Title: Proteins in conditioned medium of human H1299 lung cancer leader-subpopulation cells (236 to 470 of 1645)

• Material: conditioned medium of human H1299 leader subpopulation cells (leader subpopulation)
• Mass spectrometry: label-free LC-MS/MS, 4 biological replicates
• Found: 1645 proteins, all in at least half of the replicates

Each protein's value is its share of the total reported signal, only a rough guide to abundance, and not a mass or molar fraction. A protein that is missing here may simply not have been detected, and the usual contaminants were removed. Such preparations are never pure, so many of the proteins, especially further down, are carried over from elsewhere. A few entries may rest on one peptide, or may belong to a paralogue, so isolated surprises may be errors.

rank	gene	description	abundance (%)	detected in
236	HSP90AB4P	Putative heat shock protein HSP 90-beta 4	0.064	4/4
237	RPS20	Small ribosomal subunit protein uS10	0.064	4/4
238	ST13/ST13P4/ST13P5	Hsc70-interacting protein	0.064	4/4
239	UBE2K	Ubiquitin-conjugating enzyme E2 K	0.063	4/4
240	IGFBP4	Insulin-like growth factor-binding protein 4	0.063	4/4
241	FUS	RNA-binding protein FUS	0.063	4/4
242	TKT	Transketolase	0.063	4/4
243	HDGF	Hepatoma-derived growth factor	0.062	4/4
244	GXYLT1	Glucoside xylosyltransferase 1	0.062	4/4
245	YWHAH	14-3-3 protein eta	0.062	4/4
246	PRSS23	Serine protease 23	0.062	4/4
247	CCT4	T-complex protein 1 subunit delta	0.062	4/4
248	SAE1	SUMO-activating enzyme subunit 1	0.062	4/4
249	EIF3G	Eukaryotic translation initiation factor 3 subunit G	0.061	4/4
250	RBMX/RBMXL1/RBMXL2	RNA-binding motif protein, X chromosome	0.061	4/4
251	TCP1	T-complex protein 1 subunit alpha	0.061	4/4
252	SKP1	S-phase kinase-associated protein 1	0.06	4/4
253	ABRACL	Costars family protein ABRACL	0.06	4/4
254	HMGB1/HMGB1P1	High mobility group protein B1	0.06	4/4
255	HSPE1	10 kDa heat shock protein, mitochondrial	0.06	4/4
256	PTPRF	Receptor-type tyrosine-protein phosphatase F	0.059	4/4
257	TUBB3	Tubulin beta-3 chain	0.059	4/4
258	FLNA	Filamin-A	0.059	4/4
259	EIF1/EIF1B	Eukaryotic translation initiation factor 1	0.059	4/4
260	CPE	Carboxypeptidase E	0.058	4/4
261	CLIC4	Chloride intracellular channel protein 4	0.058	4/4
262	EIF2S2	Eukaryotic translation initiation factor 2 subunit 2	0.058	4/4
263	CCT2	T-complex protein 1 subunit beta	0.058	4/4
264	GAGE2E/GAGE12I/GAGE12G/…	G antigen 2E	0.058	4/4
265	PABPC1	Polyadenylate-binding protein 1	0.058	4/4
266	HLA-B	HLA class I histocompatibility antigen, B alpha chain	0.057	4/4
267	POLR1E	DNA-directed RNA polymerase I subunit RPA49	0.057	3/4
268	UBE2N/UBE2NL	Ubiquitin-conjugating enzyme E2 N	0.057	4/4
269	GLO1	Lactoylglutathione lyase	0.056	4/4
270	RPS8	Small ribosomal subunit protein eS8	0.056	4/4
271	STC2	Stanniocalcin-2	0.056	4/4
272	DSTN	Destrin	0.056	4/4
273	EIF4A1	Eukaryotic initiation factor 4A-I	0.056	4/4
274	YBX3	Y-box-binding protein 3	0.056	4/4
275	MTCL2	Microtubule cross-linking factor 2	0.055	4/4
276	FLNB	Filamin-B	0.055	4/4
277	SHISA5	Protein shisa-5	0.055	4/4
278	CELSR2	Cadherin EGF LAG seven-pass G-type receptor 2	0.054	4/4
279	PSME1	Proteasome activator complex subunit 1	0.054	4/4
280	CLSTN3	Calsyntenin-3	0.054	4/4
281	PAM	Peptidyl-glycine alpha-amidating monooxygenase	0.054	4/4
282	UBA1	Ubiquitin-like modifier-activating enzyme 1	0.054	4/4
283	DENND4A	C-myc promoter-binding protein	0.054	4/4
284	CAPZB	F-actin-capping protein subunit beta	0.054	4/4
285	CHGB	Secretogranin-1	0.054	4/4
286	RPL6	Large ribosomal subunit protein eL6	0.054	4/4
287	XRCC5	X-ray repair cross-complementing protein 5	0.054	4/4
288	CBX3	Chromobox protein homolog 3	0.054	4/4
289	ZYX	Zyxin	0.053	4/4
290	NPEPPS	Puromycin-sensitive aminopeptidase	0.053	4/4
291	AGRN	Agrin	0.053	4/4
292	PLOD3	Multifunctional procollagen lysine hydroxylase and glycosyltransferase LH3	0.052	4/4
293	HMGN2	Non-histone chromosomal protein HMG-17	0.052	3/4
294	DDX39B	Spliceosome RNA helicase DDX39B	0.052	4/4
295	EIF3J	Eukaryotic translation initiation factor 3 subunit J	0.052	4/4
296	HNRNPDL	Heterogeneous nuclear ribonucleoprotein D-like	0.051	4/4
297	PDIA3	Protein disulfide-isomerase A3	0.051	4/4
298	ITGB1	Integrin beta-1	0.051	4/4
299	ACAT2	Acetyl-CoA acetyltransferase, cytosolic	0.051	4/4
300	CTSA	Lysosomal protective protein	0.05	4/4
301	GLOD4	Glyoxalase domain-containing protein 4	0.05	4/4
302	KPNB1	Importin subunit beta-1	0.05	4/4
303	MAGEA4	Melanoma-associated antigen 4	0.05	4/4
304	PSMA4	Proteasome subunit alpha type-4	0.049	4/4
305	EIF3B	Eukaryotic translation initiation factor 3 subunit B	0.049	4/4
306	CD59	CD59 glycoprotein	0.049	4/4
307	TUBB2B/TUBB2A	Tubulin beta-2B chain	0.049	4/4
308	PSMB4	Proteasome subunit beta type-4	0.048	4/4
309	MSN	Moesin	0.048	4/4
310	PTPRS	Receptor-type tyrosine-protein phosphatase S	0.048	4/4
311	RPSA	Small ribosomal subunit protein uS2	0.048	4/4
312	FBLN1	Fibulin-1	0.048	4/4
313	ALYREF	THO complex subunit 4	0.048	4/4
314	RUVBL1	RuvB-like 1	0.048	4/4
315	PCNA	Proliferating cell nuclear antigen	0.047	4/4
316	CTSB	Cathepsin B	0.047	4/4
317	FBXO5	F-box only protein 5	0.047	3/4
318	PSMA6	Proteasome subunit alpha type-6	0.047	4/4
319	ACTR3	Actin-related protein 3	0.047	4/4
320	RPS5	Small ribosomal subunit protein uS7	0.047	4/4
321	DARS1	Aspartate--tRNA ligase, cytoplasmic	0.047	4/4
322	ATP1A1	Sodium/potassium-transporting ATPase subunit alpha-1	0.047	4/4
323	EEF1A2	Elongation factor 1-alpha 2	0.047	4/4
324	ADH5	Alcohol dehydrogenase class-3	0.046	4/4
325	MAT2A	S-adenosylmethionine synthase isoform type-2	0.046	4/4
326	TRIM28	Transcription intermediary factor 1-beta	0.046	4/4
327	IQGAP1	Ras GTPase-activating-like protein IQGAP1	0.046	4/4
328	RPL18	Large ribosomal subunit protein eL18	0.045	4/4
329	COL6A1	Collagen alpha-1(VI) chain	0.045	4/4
330	PDIA6	Protein disulfide-isomerase A6	0.045	4/4
331	PPA1	Inorganic pyrophosphatase	0.044	4/4
332	UBE2L3	Ubiquitin-conjugating enzyme E2 L3	0.044	4/4
333	EFEMP1	EGF-containing fibulin-like extracellular matrix protein 1	0.044	4/4
334	BTF3	Transcription factor BTF3	0.044	4/4
335	DYNLL1	Dynein light chain 1, cytoplasmic	0.044	4/4
336	CCT7	T-complex protein 1 subunit eta	0.044	4/4
337	TARS1	Threonine--tRNA ligase 1, cytoplasmic	0.044	4/4
338	RBBP7	Histone-binding protein RBBP7	0.043	4/4
339	RAD23B	UV excision repair protein RAD23 homolog B	0.043	4/4
340	DDT/DDTL	D-dopachrome decarboxylase	0.043	4/4
341	TLR7	Toll-like receptor 7	0.043	4/4
342	PDIA4	Protein disulfide-isomerase A4	0.043	4/4
343	HNRNPA3	Heterogeneous nuclear ribonucleoprotein A3	0.043	4/4
344	P4HB	Protein disulfide-isomerase	0.043	4/4
345	LAMC1	Laminin subunit gamma-1	0.042	4/4
346	PSMB1	Proteasome subunit beta type-1	0.042	4/4
347	SUB1	Activated RNA polymerase II transcriptional coactivator p15	0.042	4/4
348	PSMB6	Proteasome subunit beta type-6	0.042	4/4
349	CCT6A	T-complex protein 1 subunit zeta	0.042	4/4
350	TGFB1	Transforming growth factor beta-1 proprotein	0.042	4/4
351	PLS3	Plastin-3	0.041	4/4
352	PYGB	Glycogen phosphorylase, brain form	0.041	4/4
353	CPVL	Probable serine carboxypeptidase CPVL	0.041	4/4
354	NARS1	Asparagine--tRNA ligase, cytoplasmic	0.041	4/4
355	CUTA	Protein CutA	0.04	3/4
356	NASP	Nuclear autoantigenic sperm protein	0.04	4/4
357	CALU	Calumenin	0.04	4/4
358	RPS27	Small ribosomal subunit protein eS27	0.04	4/4
359	PGD	6-phosphogluconate dehydrogenase, decarboxylating	0.04	4/4
360	CD82	CD82 antigen	0.04	4/4
361	NACA	Nascent polypeptide-associated complex subunit alpha, muscle-specific form	0.04	4/4
362	CALD1	Caldesmon	0.04	4/4
363	PSMB2	Proteasome subunit beta type-2	0.039	4/4
364	CBX1	Chromobox protein homolog 1	0.039	4/4
365	PLEC	Plectin	0.039	4/4
366	CDV3	Protein CDV3 homolog	0.039	4/4
367	RACK1	Small ribosomal subunit protein RACK1	0.039	4/4
368	CALB2	Calretinin	0.039	4/4
369	MTPN	Myotrophin	0.039	4/4
370	SSB	Lupus La protein	0.039	4/4
371	IDI1	Isopentenyl-diphosphate Delta-isomerase 1	0.039	4/4
372	LMAN2	Vesicular integral-membrane protein VIP36	0.038	4/4
373	SMS	Spermine synthase	0.038	4/4
374	RBBP4	Histone-binding protein RBBP4	0.038	4/4
375	HARS1	Histidine--tRNA ligase, cytoplasmic	0.038	4/4
376	HSPG2	Basement membrane-specific heparan sulfate proteoglycan core protein	0.038	4/4
377	ILF3	Interleukin enhancer-binding factor 3	0.038	4/4
378	MAPRE1	Microtubule-associated protein RP/EB family member 1	0.038	4/4
379	STIL	SCL-interrupting locus protein	0.037	4/4
380	SDC1	Syndecan-1	0.037	4/4
381	MARCKSL1	MARCKS-related protein	0.037	4/4
382	XRCC6	X-ray repair cross-complementing protein 6	0.037	4/4
383	LMNB1	Lamin-B1	0.037	4/4
384	ARF1/ARF3/ARF5	ADP-ribosylation factor 1	0.037	4/4
385	NBL1	Neuroblastoma suppressor of tumorigenicity 1	0.037	3/4
386	CAPZA2	F-actin-capping protein subunit alpha-2	0.037	4/4
387	RBM8A	RNA-binding protein 8A	0.037	4/4
388	DPP3	Dipeptidyl peptidase 3	0.037	4/4
389	HSPH1	Heat shock protein 105 kDa	0.037	4/4
390	TFG	Protein TFG	0.036	4/4
391	CAST	Calpastatin	0.036	4/4
392	MT1X	Metallothionein-1X	0.036	3/4
393	UBE2V2	Ubiquitin-conjugating enzyme E2 variant 2	0.036	4/4
394	TMPO	Lamina-associated polypeptide 2, isoforms beta/gamma	0.036	4/4
395	SLC3A2	Amino acid transporter heavy chain SLC3A2	0.036	4/4
396	FHL1	Four and a half LIM domains protein 1	0.036	4/4
397	HPRT1	Hypoxanthine-guanine phosphoribosyltransferase	0.036	4/4
398	CHORDC1	Cysteine and histidine-rich domain-containing protein 1	0.036	4/4
399	LGMN	Legumain	0.035	4/4
400	KATNAL2	Katanin p60 ATPase-containing subunit A-like 2	0.035	4/4
401	LAMA5	Laminin subunit alpha-5	0.035	4/4
402	ADGRG6	Adhesion G-protein coupled receptor G6	0.035	4/4
403	TNPO1	Transportin-1	0.035	4/4
404	PRDX5	Peroxiredoxin-5, mitochondrial	0.035	4/4
405	HEBP2	Heme-binding protein 2	0.035	4/4
406	WARS1	Tryptophan--tRNA ligase, cytoplasmic	0.035	4/4
407	PSMB5	Proteasome subunit beta type-5	0.035	4/4
408	MAP4	Microtubule-associated protein 4	0.035	4/4
409	PLIN3	Perilipin-3	0.034	4/4
410	TGFBR3	Transforming growth factor beta receptor type 3	0.034	4/4
411	TPM2	Tropomyosin beta chain	0.034	4/4
412	CTSD	Cathepsin D	0.034	4/4
413	MCFD2	Multiple coagulation factor deficiency protein 2	0.034	4/4
414	PAK2	Serine/threonine-protein kinase PAK 2	0.034	4/4
415	PROX2	Prospero homeobox protein 2	0.034	3/4
416	ELOB	Elongin-B	0.034	4/4
417	APC	Adenomatous polyposis coli protein	0.034	4/4
418	DYNC1I2	Cytoplasmic dynein 1 intermediate chain 2	0.034	4/4
419	BCLAF1	Bcl-2-associated transcription factor 1	0.034	4/4
420	GOT1	Aspartate aminotransferase, cytoplasmic	0.034	4/4
421	CSE1L	Exportin-2	0.034	4/4
422	B4GAT1	Beta-1,4-glucuronyltransferase 1	0.034	4/4
423	EIF4E	Eukaryotic translation initiation factor 4E	0.033	4/4
424	OTUB1	Ubiquitin thioesterase OTUB1	0.033	4/4
425	ADAM10	Disintegrin and metalloproteinase domain-containing protein 10	0.033	4/4
426	KHSRP	Far upstream element-binding protein 2	0.033	4/4
427	PRMT1	Protein arginine N-methyltransferase 1	0.033	4/4
428	LAMB1	Laminin subunit beta-1	0.033	4/4
429	ATIC	Bifunctional purine biosynthesis protein ATIC	0.033	4/4
430	GSTO1	Glutathione S-transferase omega-1	0.033	4/4
431	PCBP1	Poly(rC)-binding protein 1	0.033	4/4
432	EIF2S1	Eukaryotic translation initiation factor 2 subunit 1	0.033	4/4
433	PDCD5	Programmed cell death protein 5	0.032	4/4
434	RNH1	Ribonuclease inhibitor	0.032	4/4
435	GM2A	Ganglioside GM2 activator	0.032	4/4
436	DKK3	Dickkopf-related protein 3	0.032	4/4
437	G3BP1	Ras GTPase-activating protein-binding protein 1	0.032	4/4
438	EIF6	Eukaryotic translation initiation factor 6	0.032	4/4
439	PSMB3	Proteasome subunit beta type-3	0.032	4/4
440	ABCF1	ATP-binding cassette sub-family F member 1	0.032	4/4
441	LDLR	Low-density lipoprotein receptor	0.031	4/4
442	FSCN1	Fascin	0.031	4/4
443	EIF4B	Eukaryotic translation initiation factor 4B	0.031	4/4
444	NID1	Nidogen-1	0.031	4/4
445	RPS3A	Small ribosomal subunit protein eS1	0.031	4/4
446	UGP2	UTP--glucose-1-phosphate uridylyltransferase	0.031	4/4
447	LTA4H	Leukotriene A-4 hydrolase	0.031	4/4
448	CNBP	CCHC-type zinc finger nucleic acid binding protein	0.031	4/4
449	AKR1B1	Aldo-keto reductase family 1 member B1	0.031	4/4
450	RPS18	Small ribosomal subunit protein uS13	0.031	4/4
451	PPP2R1A	Serine/threonine-protein phosphatase 2A 65 kDa regulatory subunit A alpha isoform	0.031	4/4
452	DDB1	DNA damage-binding protein 1	0.031	4/4
453	RPS15/CCAR1	Small ribosomal subunit protein uS19	0.031	4/4
454	ARPC2	Actin-related protein 2/3 complex subunit 2	0.031	4/4
455	PPIC	Peptidyl-prolyl cis-trans isomerase C	0.031	4/4
456	RPL29	Large ribosomal subunit protein eL29	0.031	4/4
457	ACOT7	Cytosolic acyl coenzyme A thioester hydrolase	0.031	4/4
458	MIF	Macrophage migration inhibitory factor	0.03	3/4
459	GNS	N-acetylglucosamine-6-sulfatase	0.03	4/4
460	PAFAH1B1	Platelet-activating factor acetylhydrolase IB subunit beta	0.03	4/4
461	NAMPT	Nicotinamide phosphoribosyltransferase	0.03	4/4
462	HINT1	Adenosine 5'-monophosphoramidase HINT1	0.03	4/4
463	NUDT5	ADP-sugar pyrophosphatase	0.03	4/4
464	KANK2	KN motif and ankyrin repeat domain-containing protein 2	0.03	3/4
465	EIF4H	Eukaryotic translation initiation factor 4H	0.03	4/4
466	KARS1	Lysine--tRNA ligase	0.03	4/4
467	AXL	Tyrosine-protein kinase receptor UFO	0.03	4/4
468	TGOLN2	Trans-Golgi network integral membrane protein 2	0.03	4/4
469	CTAG1A/CTAG2	Cancer/testis antigen 1	0.03	4/4
470	WASHC2A/WASHC2C	WASH complex subunit 2A	0.03	4/4